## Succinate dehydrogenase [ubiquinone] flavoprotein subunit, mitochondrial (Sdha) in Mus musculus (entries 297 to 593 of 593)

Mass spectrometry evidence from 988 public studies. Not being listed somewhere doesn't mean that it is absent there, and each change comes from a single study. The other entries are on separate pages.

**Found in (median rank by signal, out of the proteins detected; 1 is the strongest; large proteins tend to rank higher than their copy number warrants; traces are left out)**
RAW264.7 cells (Mus musculus with Streptococcus suis) — no. 500 of 2800 (1 study)
hematopoietic stem cells — no. 380 of 1500 (3 studies, 240 to 390)
lung neutrophils — no. 630 of 4000 (2 studies, 210 to 1000)
KPK cells — no. 600 of 3700 (1 study)
dentate gyrus granule cell layer — no. 610 of 3700 (1 study)
cancer-associated fibroblasts — no. 740 of 5500 (1 study)
4-cell embryo — no. 420 of 1700 (4 studies, 410 to 570)
1-cell embryo — no. 460 of 2000 (2 studies, 450 to 460)
calvarial osteoblasts — no. 710 of 4800 (1 study)
neocortex — no. 740 of 5100 (1 study)
colonic mucus — no. 400 of 1500 (1 study)
8-cell embryo — no. 460 of 1900 (4 studies, 370 to 580)
Th17 cells — no. 710 of 4600 (2 studies, 470 to 940)
skin — no. 540 of 2600 (4 studies, 420 to 840)
urine — no. 470 of 2000 (1 study)
femur — no. 650 of 3700 (2 studies, 540 to 750)
CT26 cells — no. 500 of 2100 (1 study)
morula — no. 550 of 2400 (4 studies, 330 to 1100)
blastocyst — no. 720 of 4200 (5 studies, 370 to 980)
neural progenitor cells — no. 550 of 2400 (3 studies, 330 to 1100)
renal proximal tubule cells — no. 510 of 2000 (1 study)
paw skin — no. 940 of 6900 (2 studies, 860 to 1000)
cardiac endothelial cells — no. 530 of 2100 (1 study)
RIL-175 cells — no. 500 of 1900 (1 study)
metaphase II oocytes — no. 470 of 1600 (1 study)
bone marrow neutrophils — no. 710 of 3700 (4 studies, 540 to 1000)
kidney abscess (Mus musculus with Staphylococcus aureus) — no. 530 of 2100 (1 study)
E0771 cells — no. 900 of 6000 (1 study)
middle cerebral artery — no. 390 of 1100 (1 study)
bEnd.3 cells — no. 890 of 5300 (2 studies, 660 to 1100)
lens — no. 680 of 3100 (2 studies, 630 to 730)
late 2-cell embryo — no. 890 of 5200 (2 studies, 580 to 1200)
J774A.1 cells (Mus musculus with Mycobacterium smegmatis) — no. 260 of 430 (1 study)
granulosa cells — no. 730 of 3200 (1 study)
late 1-cell embryo — no. 940 of 5200 (2 studies, 590 to 1300)
Hepa 1-6 cells — no. 1000 of 6100 (2 studies)
intestinal smooth muscle — no. 430 of 960 (1 study)
3T3-L1 adipocytes — no. 760 of 3000 (1 study)
monocytic MDSCs — no. 600 of 1900 (1 study)
oocytes — no. 640 of 2000 (8 studies, middle half 360 to 750)
cone photoreceptors — no. 500 of 1100 (1 study)
Hoxb8-derived neutrophils — no. 980 of 3900 (1 study)
intestinal villus — no. 500 of 1000 (1 study)
cortical projection neurons — no. 620 of 1400 (1 study)
mast cells — no. 1300 of 6600 (1 study)
cerebrospinal fluid — no. 600 of 1300 (2 studies, 360 to 850)
bone marrow stromal cells — no. 490 of 800 (1 study)
synovial fluid cells — no. 970 of 3100 (1 study)
small mesenteric artery — no. 580 of 1100 (1 study)
blood myeloid cells — no. 1500 of 6000 (1 study)
Pfa1 embryonic fibroblasts — no. 840 of 1900 (1 study)
heart endothelial cells — no. 560 of 820 (1 study)
C2C12 myoblasts — no. 830 of 1700 (1 study)
bone marrow-derived macrophages (Mus musculus with Mycobacterium avium) — no. 930 of 2100 (1 study)
mammary xenograft tumor (Homo sapiens with Mus musculus) — no. 1900 of 8100 (1 study)
intestinal crypt (Paneth cell-enriched) — no. 670 of 1000 (1 study)
cecal submucosal edema — no. 1100 of 2100 (1 study)
pancreatic ductal adenocarcinoma xenograft (Homo sapiens with Mus musculus) — no. 1500 of 2800 (1 study)
saliva — no. 1600 of 2700 (1 study)

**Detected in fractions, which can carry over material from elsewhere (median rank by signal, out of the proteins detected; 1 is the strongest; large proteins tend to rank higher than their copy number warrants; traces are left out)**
kidney tubular epithelial cells, mitochondria — no. 5 of 1400 (1 study)
kidney, extracted fraction — no. 12 of 2300 (1 study)
kidney, mitochondria — no. 16 of 1100 (2 studies, 14 to 17)
heart, membranes — no. 30 of 3800 (2 studies, 18 to 42)
brown adipose tissue, mitochondria — no. 18 of 1100 (7 studies, 6 to 29)
intestinal organoids, mitochondria — no. 37 of 2700 (1 study)
heart, mitochondria — no. 22 of 890 (16 studies, middle half 15 to 39)
heart left ventricle, soluble fraction — no. 53 of 3800 (1 study)
brown adipocytes, mitochondria — no. 50 of 3200 (1 study)
liver, mitochondria — no. 41 of 1600 (9 studies, middle half 35 to 83)
primary hepatocytes, insoluble fraction — no. 48 of 2200 (1 study)
brain, mitochondria — no. 54 of 2400 (3 studies, 49 to 65)
heart, decellularized extracellular matrix — no. 60 of 2600 (1 study)
brain, synaptic vesicles — no. 67 of 3100 (1 study)
skeletal muscle, mitochondria — no. 22 of 340 (3 studies, 19 to 37)
cerebellar neurons, axons — no. 41 of 1100 (1 study)
prefrontal cortex, synaptic membranes — no. 68 of 3100 (1 study)
striatum, synaptic membranes — no. 72 of 2700 (2 studies, 64 to 80)
hippocampus, FACS-sorted mossy fiber synaptosomes — no. 69 of 2400 (1 study)
striatum, synaptic mitochondria — no. 45 of 1000 (1 study)
liver, cytoplasm — no. 120 of 6600 (1 study)
mesothelial cells, membranes — no. 120 of 6000 (1 study)
heart, integral membranes — no. 54 of 1100 (1 study)
brain, membranes — no. 100 of 3700 (4 studies, 21 to 160)
skeletal muscle, integral membranes — no. 57 of 1100 (1 study)
hippocampus, synaptic membranes — no. 93 of 2900 (1 study)
brain, mitochondrial-derived vesicles — no. 32 of 330 (1 study)
embryonic fibroblasts, membranes — no. 110 of 3700 (1 study)
cerebral cortex, synaptoneurosomes — no. 140 of 5500 (2 studies, 120 to 160)
retina photoreceptor segments, photoreceptor segments — no. 110 of 3000 (1 study)
skeletal muscle, soluble fraction — no. 110 of 3100 (1 study)
bone marrow, membranes — no. 180 of 8500 (1 study)
synaptosomes — no. 100 of 2300 (2 studies, 96 to 110)
splenic dendritic cells, intracellular compartment — no. 84 of 1500 (1 study)
cerebral cortex, synaptic membranes — no. 75 of 1100 (1 study)
cerebral cortex, synaptosomes — no. 180 of 6400 (2 studies, 78 to 280)
cortical neurons, axons — no. 76 of 1100 (1 study)
skeletal muscle, myofibrillar fraction — no. 74 of 1100 (1 study)
cerebellum, synaptic membranes — no. 130 of 3000 (1 study)
brain, synaptosomes — no. 99 of 1800 (1 study)
liver, membranes — no. 150 of 3500 (1 study)
striatum, crude synaptosomes — no. 73 of 830 (1 study)
gastrocnemius muscle, soluble fraction — no. 170 of 4300 (1 study)
forebrain, integral membranes — no. 120 of 1900 (1 study)
small intestinal epithelial cells, membranes — no. 210 of 6400 (1 study)
kidney, integral membranes — no. 110 of 1700 (1 study)
urinary bladder, integral membranes — no. 120 of 1800 (1 study)
striatum, synaptosomes — no. 180 of 4300 (2 studies, 160 to 210)
skeletal muscle, cytosol — no. 110 of 1500 (1 study)
hippocampus, synaptosomes — no. 180 of 3900 (6 studies, 85 to 340)
striatum synaptosomes, synaptosomes — no. 150 of 2500 (1 study)
brain, synaptoneurosomes — no. 190 of 4300 (1 study)
hepatic stellate cells, membranes — no. 190 of 3900 (1 study)
primary myoblasts, cytoplasm — no. 190 of 3800 (1 study)
brain, myelin — no. 120 of 1600 (1 study)
dental epithelium, cytoplasm — no. 88 of 790 (1 study)
cortical neuron soma, soma — no. 250 of 5800 (1 study)
inferior colliculus, synaptosome-enriched P2 fraction — no. 230 of 4700 (1 study)
GT1-7 cells, mitochondria — no. 200 of 3400 (1 study)
brain microvessels, microvascular fragments — no. 320 of 9100 (1 study)
retina, membranes — no. 220 of 4200 (1 study)
pancreas, soluble fraction — no. 220 of 4000 (1 study)
frontal cortex, synaptosomes — no. 190 of 3000 (1 study)
GT1-7 cells, light organelle pellet — no. 210 of 3500 (1 study)
triceps brachii muscle, myofibrillar fraction — no. 81 of 460 (1 study)
hippocampus, P2 membrane fraction — no. 200 of 2900 (1 study)
retina outer nuclear layer, outer nuclear layer — no. 220 of 3200 (1 study)
embryonic stem cells, nuclear extract — no. 250 of 3800 (1 study)
liver, nuclear extract — no. 340 of 6500 (1 study)
liver, extracellular matrix — no. 230 of 2800 (1 study)
triceps brachii muscle, soluble fraction — no. 130 of 720 (1 study)
testis, 80S ribosomes — no. 180 of 1400 (1 study)
small intestine, extracellular vesicles — no. 150 of 900 (1 study)
lung, integral membranes — no. 240 of 2200 (1 study)
spleen, integral membranes — no. 250 of 2200 (1 study)
lung, extracellular vesicles — no. 290 of 2600 (1 study)
kidney, nuclear extract — no. 480 of 7200 (1 study)
RAW264.7 cells, phagosomes — no. 310 of 2800 (1 study)
cortical neuron neurites, neurites — no. 390 of 4500 (1 study)
RAW264.7 cells, extracellular vesicles — no. 180 of 930 (1 study)
Engelbreth-Holm-Swarm sarcoma, extracellular matrix — no. 240 of 1600 (1 study)
M1 myeloid leukemia cells, cell surface — no. 190 of 990 (1 study)
liver, extracellular vesicles — no. 240 of 1400 (1 study)
spinal cord, insoluble fraction — no. 410 of 3800 (1 study)
4T1 cells, big extracellular vesicles — no. 170 of 620 (1 study)
stem cells, chromatin — no. 450 of 4300 (1 study)
brain and spinal cord, myelin — no. 480 of 4400 (1 study)
sciatic nerve, myelin — no. 240 of 1000 (1 study)
intestine, integral membranes — no. 350 of 1900 (1 study)
neocortex, polysomes — no. 360 of 2000 (1 study)
cerebral cortex, synaptic fraction — no. 330 of 1700 (1 study)
lung, soluble fraction — no. 400 of 1900 (1 study)
induced regulatory T cells, cell surface — no. 460 of 2400 (1 study)
lung, insoluble fraction — no. 430 of 2000 (1 study)
tail tendon, soluble fraction — no. 510 of 2600 (1 study)
lung, nuclear extract — no. 870 of 7400 (1 study)
adipocytes, extracellular vesicles — no. 430 of 1800 (1 study)
C2C12 cells, cytoplasm — no. 850 of 6900 (1 study)
dental epithelium, nucleus — no. 470 of 2000 (1 study)
liver, nucleus — no. 550 of 2800 (1 study)
embryonic stem cells, cytosol — no. 610 of 3300 (1 study)
skeletal muscle, insoluble fraction — no. 470 of 1800 (1 study)
hippocampus, autophagic vesicles — no. 480 of 1800 (1 study)
iKras PDAC cells, OOPS organic phase — no. 590 of 2600 (1 study)
brain, nucleus — no. 640 of 3100 (1 study)
brain, extracellular vesicles — no. 530 of 2100 (3 studies, 350 to 710)
cerebral cortex, cytosol — no. 1000 of 8200 (1 study)
gonadal white adipocytes, culture medium — no. 990 of 6900 (1 study)
bone marrow-derived dendritic cells, phagosomes — no. 580 of 2300 (1 study)
neocortex, 80S ribosomes — no. 580 of 2200 (1 study)
J774 macrophages, light membranes — no. 700 of 3100 (1 study)
MH-S cells, extracellular vesicles — no. 830 of 4300 (1 study)
brain endothelial cells, extracellular vesicles — no. 910 of 4900 (1 study)
embryonic stem cells, nucleus — no. 960 of 5400 (2 studies, 910 to 1000)
primary hepatocytes, culture medium — no. 760 of 2900 (1 study)
T-cell blasts, T-cell immunological synaptosomes — no. 890 of 3300 (1 study)
liver, post-nuclear supernatant — no. 1000 of 3800 (1 study)
small intestinal epithelial cells, cytosol — no. 1400 of 4900 (1 study)
pluripotent stem cells, chromatin — no. 1600 of 5600 (1 study)
hippocampus, cytosol — no. 2300 of 7800 (1 study)

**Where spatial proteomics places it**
mitochondrion — cortical neurons, primary neurons, kidney, liver, tibialis anterior muscle, E14TG2a cells, RAW264.7 cells

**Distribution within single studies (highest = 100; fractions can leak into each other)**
heart mitochondria 100, brown adipose tissue mitochondria 92, liver mitochondria 53, kidney mitochondria 46
blastocyst 100, morula 53, 2-cell embryo 50, 4-cell embryo 49, down to germinal vesicle oocytes 40
right ventricle 100, left ventricle 90, left atrium 43, right atrium 39
heart 100, kidney 78, skeletal muscle 62, liver 58, down to lung 42
kidney 100, liver 64, brain 43
kidney 100, lung 21, thymus 5, spleen 4
brain nucleus 100, liver nucleus 91, liver pericentric heterochromatin 2, brain pericentric heterochromatin 2
kidney 100, liver 65, brain 39
heart 100, skeletal muscle 35, kidney 28, brain 14, down to lung 3
dorsal spinal cord 100, dorsal root ganglion 47, sciatic nerve 39, paw skin 24
fractions of 4T1 cells: motile vesicles 100, blebbisomes 72, 2800 g pellet 64, large extracellular vesicles 13, down to small extracellular vesicles 1

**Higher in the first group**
trametinib plus nintedanib (7 days) vs untreated [secreted proteins in concentrated culture supernatant of mouse 9091 pancreatic cancer cells]: 6.2x (n=3)
4 weeks vs 1 week of age [brain of C57BL/6J mice]: 2x (n=9)
12 weeks high-fat diet vs chow diet, in wild type [brown adipose tissue of mice]: 1.5x (n=4)
DSS colitis day 80 vs healthy [decellularized extracellular matrix of colon from mice]: 2.1x (n=5)
CYLD-deficient vs wild-type, day 3 of reprogramming [mouse embryonic fibroblasts and early iPSC colonies during reprogramming with Yamanaka factors]: 1.7x (n=3)
CYLD-deficient vs wild-type, day 4 of reprogramming [mouse embryonic fibroblasts and early iPSC colonies during reprogramming with Yamanaka factors]: 1.5x (n=3)
Clpp knockout vs control, both with non-targeting siRNA [immortalized mouse embryonic fibroblasts]: 1.5x (n=3)
Lonp1 siRNA knockdown (48 h) vs non-targeting siRNA [immortalized mouse embryonic fibroblasts]: 1.6x (n=3)
Clpp knockout plus Lonp1 knockdown vs control [immortalized mouse embryonic fibroblasts]: 2x (n=3)
differentiated enterocyte-like state (Wnt inhibition with IWP-2) vs crypt-like state (Wnt stimulation with CHIR99021) [mini-gut organoids grown from mouse Lgr5+ intestinal stem cells in Matrigel]: 1.6x (n=3)
differentiated (Wnt inhibition, IWP-2) vs crypt-like (Wnt stimulation, CHIR99021) [mini-gut organoids grown in Matrigel from mouse Lgr5+ intestinal stem cells]: 1.6x (n=3)
4 weeks vs 1 week of age [kidney of C57BL/6J mice]: 3.1x (n=10)
IMT vs vehicle, both on a chow diet [liver tissue of adult male C57BL/6N mice on a chow diet]: 1.6x (n=3)
IMT vs vehicle, both on a high-fat diet [liver tissue of adult male C57BL/6N mice on a high-fat diet]: 1.5x (n=3)
IMT vs vehicle, both on a chow diet [ultrapure mitochondria isolated from liver of adult male C57BL/6N mice on a chow diet]: 1.7x (n=3)
IMT vs vehicle, both on a high-fat diet [ultrapure mitochondria isolated from liver of adult male C57BL/6N mice on a high-fat diet]: 1.7x (n=3)
4 weeks vs 1 week of age [liver of C57BL/6J mice]: 1.8x (n=10)
liver-specific Lonp1 knockout vs wild type [liver of mice]: 1.6x (n=3)
Ndufs4 knockout vs non-targeting control [allograft tumors of mouse melanoma cells grown in C57BL/6 mice]: 1.4x (n=4)
24 h 2D culture of primary hepatocytes vs whole liver [primary hepatocytes isolated from liver of adult male C57BL/6NTac mice and 2D-cultured vs liver of adult male C57BL/6NTac mice]: 2.5x (n=8)
Mfn2 knockout vs control, at 8 weeks [YFP-high sorted Purkinje neurons of mice]: 1.5x (n=3)
cold (5 °C) vs thermoneutral (30 °C), 3 weeks [subcutaneous white adipose tissue of male C57BL/6J mice]: 3.6x (n=5)
5% protein vs 20% protein diet, both high-carbohydrate, wild type [white adipose tissue of mice]: 2.3x (n=4)

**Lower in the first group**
Lactobacillus reuteri lysate vs untreated, day 8 of differentiation [3T3-L1 adipocytes differentiated in culture]: 2x (n=4)
Fa2h knockout vs wild type, at 13 months of age [myelin purified from brains of mice]: 1.3x (n=3)
neonatal vs normal-hearing adult [cochleae of male BALB/c mice vs cochleae of adult male BALB/c mice]: 1.6x (n=3)
Citrobacter rodentium infection (14 days) vs uninfected, in epithelial Dhps-deleted mice [isolated colonic epithelial cells of mice]: 1.9x (n=3)
epithelial Dhps deletion vs floxed control, both infected with Citrobacter rodentium [isolated colonic epithelial cells of mice]: 1.6x (n=3)
wild-type C. rodentium-attached cells (6 dpi) vs uninfected [EpCAM+ colonic epithelial cells sorted from distal colon of C57BL/6 mice]: 1.7x (n=3)
CRM12 C. rodentium-attached cells (6 dpi) vs uninfected [EpCAM+ colonic epithelial cells sorted from distal colon of C57BL/6 mice]: 1.5x (n=3)
Usp30 knockout vs wild type, IL-2 maintained [in vitro activated cytotoxic T lymphocytes from mouse, maintained in IL-2]: 3.5x (n=4)
Usp30 knockout vs wild type, both restimulated with anti-CD3 for 4.5 h [in vitro activated cytotoxic T lymphocytes from mouse, maintained in IL-2]: 3.3x (n=4)
Usp30 knockout vs wild type, both restimulated with anti-CD3 for 4.5 h plus cycloheximide [in vitro activated cytotoxic T lymphocytes from mouse, maintained in IL-2]: 3.9x (n=4)
serum/LIF steady state vs 2iL ground state [mouse E14Tg2a embryonic stem cells]: 1.6x (n=3)
epiblast-like stem cells (72 h) vs 2iL ground state [mouse E14Tg2a embryonic stem cells]: 1.5x (n=3)
2iL to serum/LIF for 3 days vs 2iL [mouse E14Tg2a embryonic stem cells]: 1.6x (n=3)
2iL to serum/LIF for 7 days vs 2iL [mouse E14Tg2a embryonic stem cells]: 1.6x (n=3)
8 weeks high-fat diet vs 8 weeks regular chow [epididymal visceral white adipose tissue of mice]: 2.3x (n=5)
4 weeks high-fat diet then 4 weeks chow vs 8 weeks regular chow [epididymal visceral white adipose tissue of mice]: 2.2x (n=5)
medium from Atg7 knockout adipocytes vs medium from wild type adipocytes, both on high-fat diet [medium conditioned for 24 h by gonadal white adipose tissue adipocytes from high-fat-diet-fed mice]: 1.6x (n=4)
heterozygous Chchd10 mutant knock-in vs wild type [heart tissue of mice]: 2.1x (n=4)
Lrpprc knockout vs control [Percoll-purified mitochondria from hearts of mice]: 1.5x (n=3)
Barth syndrome model vs wild type, both given solvent [heart tissue of mice]: 2.4x (n=3)
Rbm20 P635L knock-in vs wild type [NP-40 soluble fraction of left ventricles of 14-17 week old mice]: 1.5x (n=6)
Rbm20 R636Q knock-in vs wild type [NP-40 soluble fraction of left ventricles of 14-17 week old mice]: 1.6x (n=6)
Pam3CSK4 priming then transfected Kdo2-lipid A vs untreated [immortalized bone-marrow-derived macrophages from mice]: 1.8x (n=3)
Pam3CSK4 priming then transfected lipid IVa vs untreated [immortalized bone-marrow-derived macrophages from mice]: 3.3x (n=3)
wild-type Citrobacter rodentium infection vs uninfected [intestinal epithelial cells isolated from the colon of mice]: 1.5x (n=2)
unilateral ureteral obstruction vs sham operation [kidney of adult mice]: 4.3x (n=5)
DEN-induced tumor vs nontumor tissue of DEN-treated mice [mitochondria isolated from liver of adult C3H/HeJ mice]: 1.7x (n=9)
Apc/Smad4 intestinal cancer cachexia vs wild-type littermates, males [liver of C57BL/6N-background mice]: 1.3x (n=2)
SEKI melanoma xenograft cachexia vs tumour-free controls, females [liver of BALB/c nude mice]: 1.3x (n=2)
MYC-driven hepatocellular carcinoma (MYC on) vs normal liver (MYC off) [liver of LAP-tTA/tetO-MYC mice]: 2.5x (n=9)
advanced NASH (fibrotic) vs normal [liver of mice]: 1.5x (n=8)
hepatocyte-specific Atg7 knockout vs control [cytoplasmic fraction of livers from 3-month-old C57BL/6 mice]: 1.6x
Neisseria OMVs (50 µg/mL, 24 h) vs PBS [mouse macrophages in culture]: 1.5x (n=3)
IL-4 vs untreated [cultured primary mouse mast cells]: 1.8x (n=4)
IgE and IL-4 vs untreated [cultured primary mouse mast cells]: 2.1x (n=4)
valinomycin vs vehicle [mouse NIH-3T3 fibroblasts]: 4.4x (n=3)
valinomycin with oleic acid vs valinomycin alone [mouse NIH-3T3 fibroblasts]: 2x (n=3)
postnatal day 5 vs day 2 [oocytes isolated from mouse ovaries]: 1.9x (n=6)
rod-specific Vhl knockout vs control [outer nuclear layer of retinas from 2.5-month-old mice]: 1.6x (n=6)
Pkp2 conditional knockout vs control [right ventricle of mice]: 1.5x (n=5)
high-fat diet, L-NAME and chronic hypoxia vs standard chow diet [right ventricle of adult mice]: 1.5x (n=4)
Tmem232 knockout vs wild type [sperm from the cauda epididymis of 8-week-old male mice]: 1.6x (n=3)

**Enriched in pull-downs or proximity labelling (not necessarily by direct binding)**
astrocyte TurboID endfoot pull-down vs tdTomato control pull-down, both PBS-injected [streptavidin pull-downs of biotinylated proteins from isolated cortical blood vessels of adult mice with astrocyte-specific AAV expression]: 2.1x (n=3)
astrocyte TurboID endfoot pull-down vs tdTomato control pull-down, both LPS-injected [streptavidin pull-downs of biotinylated proteins from isolated cortical blood vessels of adult mice with astrocyte-specific AAV expression]: 4x (n=3)
Twinkle-APEX2 vs empty vector [APEX2 proximity-labelling streptavidin pull-downs from mouse C2C12 myoblasts]: 73x (n=3)
Twinkle-K320E-APEX2 vs empty vector [APEX2 proximity-labelling streptavidin pull-downs from mouse C2C12 myoblasts]: 78x (n=3)
doxycycline-induced V2 complementation vs no doxycycline [BiCAP GFP-trap pull-downs of FAM134B1-Venus fragment complexes from C2C12 myotubes]: 2.1x (n=4)
Myc-BirA*-TRIM9 deltaRING pull-down vs Myc-BirA* alone [streptavidin pull-downs of biotinylated proteins from cultured mouse embryonic cortical neurons]: 2.4x (n=2)
Myc-BirA*-TRIM67 deltaRING pull-down vs Myc-BirA* alone [streptavidin pull-downs of biotinylated proteins from cultured mouse embryonic cortical neurons]: 2.2x (n=2)
TBK1 pull-down vs GFP alone [affinity pull-downs from cultured mouse cells]: 2.4x (n=8)
TUBA4A pull-down vs GFP alone [affinity pull-downs from cultured mouse cells]: 2.3x (n=8)
AMPK-alpha pull-down vs normal IgG pull-down, after sciatic nerve axotomy [immunoprecipitates from lysed sciatic dorsal root ganglia of adult mice]: 3.1x (n=2)
KLF5 antibody pull-down vs IgG control [anti-KLF5 and control IgG immunoprecipitations from mouse E14 embryonic stem cells]: 5.4x (n=3)
EGFP-Fis1 pull-down vs EGFP-OMP25 pull-down [anti-GFP pull-downs from mouse fibroblasts expressing EGFP-tagged bait]: 2.8x (n=3)
cilia-targeted BioID2 vs BioID2 alone, both wild type [streptavidin pull-downs from biotin-labelled mouse IMCD3 cells]: 2.3x (n=6, technical repeats)
photocatalyst CAT-S labeling vs no-catalyst control [streptavidin pull-downs of mitochondrial proximity-labeled proteins from dissociated kidney cells of healthy C57BL/6 mice]: 2.8x (n=3)
BIN1 isoform 1-TurboID vs cytosolic TurboID proximity labeling [streptavidin pull-downs of TurboID-biotinylated proteins from mouse N2a neuroblastoma cells stably expressing TurboID, labelled with 50 µM biotin for 30 min]: 2.2x (n=3)
SSBP1 antibody vs PABPC1 antibody [antibody-guided proximity-labeling pull-downs from mouse RAW264.7 macrophage cells]: 3.6x (n=3)

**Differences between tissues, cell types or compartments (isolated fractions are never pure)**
big EVs vs small EVs [Mus musculus 4T1 cells]: quantified only in big EVs (n=3)
MoVes vs small EVs [extracellular vesicles from mouse 4T1 breast cancer cells]: 140x higher (n=3)
MoVes vs large EVs [extracellular vesicles from mouse 4T1 breast cancer cells]: 6.7x higher (n=3)
pericentric heterochromatin vs whole nuclei, brain [Mus musculus brain]: 65x lower (n=3)
dorsal spinal cord vs dorsal root ganglia [Mus musculus]: 2.1x higher (n=6)
heart vs skeletal muscle [Mus musculus]: 1.6x higher (n=4)
kidney vs brain [Mus musculus]: 2.3x higher (n=2)
kidney vs brain [Mus musculus]: 2.5x higher (n=2)
abscess vs cortex, 4 days post infection [Mus musculus]: 5.8x lower (n=3)
abscess vs cortex, 10 days post infection [Mus musculus]: 7.3x lower (n=2)
left atrium vs left ventricle [heart tissue of mice]: 2.1x lower (n=3)
liver vs heart [Mus musculus mitochondria]: 1.9x lower (n=5)
liver vs kidney [Mus musculus]: 1.4x lower (n=4)
liver vs brain [Mus musculus]: 1.5x higher (n=2)
pericentric heterochromatin vs whole nuclei, liver [Mus musculus liver]: 47x lower (n=3)
liver vs brain [Mus musculus]: 1.6x higher (n=2)
lung vs kidney [Mus musculus]: 5.2x lower (n=3)
lung vs liver, ZT10 [Mus musculus nuclear extract]: 5.6x lower (n=3)
sorted mast cells vs total peritoneal exudate cells [Mus musculus]: 1.7x higher (n=6)
outer nuclear layer vs photoreceptor segments, in control mice [Mus musculus]: 2.5x lower (n=6)
right atrium vs right ventricle [heart tissue of mice]: 2.6x lower (n=3)
epithelial cell-enriched fraction vs whole jejunum tissue [Mus musculus]: 1.9x higher (n=9)
TIS vs parental cell lysate [Mus musculus T-cell blasts]: 6.6x lower (n=3)
exosomes vs parental cell lysate [Mus musculus T-cell blasts]: 7.9x lower (n=3)
exosomes vs parental cell lysate [Mus musculus T-cell blasts]: 15x lower (n=3)